GLYMA_19G182400 Adenosine kinase, Glycine max

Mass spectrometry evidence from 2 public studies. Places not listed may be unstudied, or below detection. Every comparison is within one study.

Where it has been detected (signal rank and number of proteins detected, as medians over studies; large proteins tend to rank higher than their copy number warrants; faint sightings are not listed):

  tofu  no. 200 of 1300 (1 study)
  alternative protein food  no. 450 of 4300 (1 study)
  miso (microbial community with Glycine max)  no. 420 of 1200 (1 study)